## Round spermatid basic protein 1 (Rsbn1) in Rattus norvegicus

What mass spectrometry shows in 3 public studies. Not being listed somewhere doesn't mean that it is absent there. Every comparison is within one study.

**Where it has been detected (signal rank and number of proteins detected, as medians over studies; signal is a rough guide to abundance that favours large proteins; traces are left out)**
spermatids; no. 2400 of 4200 (1 study)
heart primordium; no. 4400 of 7200 (1 study)
primitive heart tube; no. 4800 of 7100 (1 study)
INS-1E cells; no. 6900 of 10000 (1 study)

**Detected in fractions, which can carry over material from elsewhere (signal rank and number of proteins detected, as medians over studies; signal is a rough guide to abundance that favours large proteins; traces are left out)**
INS-1E cells, nucleus; no. 2800 of 9300 (1 study)

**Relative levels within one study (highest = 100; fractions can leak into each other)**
fractions of INS-1E cells: nucleus 100, membranes 24, whole 13, cytoplasm 5

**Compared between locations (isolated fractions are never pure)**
Rattus norvegicus INS-1E cells; nucleus vs total lysate: 7.2-fold higher (n=3)